**Msh4 (MutS protein homolog 4), Mus musculus**

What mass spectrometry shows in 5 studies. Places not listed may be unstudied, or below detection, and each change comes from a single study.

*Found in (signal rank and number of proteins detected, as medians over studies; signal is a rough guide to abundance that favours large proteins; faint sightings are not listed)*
  NIH-3T3 cells; #3600 of 5700 (1 study)
  thalamus; #4600 of 8800 (1 study)

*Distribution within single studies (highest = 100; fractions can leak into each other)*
  late 2-cell embryo 100, 4-cell embryo 90, late 1-cell embryo 78, MII oocytes 68, down to blastocyst 42

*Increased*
  mouse MBEC4 brain microvascular endothelial cells | low arginine vs normal arginine medium, both with DMSO | 1.8× (n=3)
  mouse MBEC4 brain microvascular endothelial cells | low arginine vs normal arginine medium, both with GCN2iB | 1.8× (n=3)

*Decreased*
  distant normal liver tissue of mice with hepatocellular carcinoma | HCC recurrence vs no recurrence | 1.6× (n=7)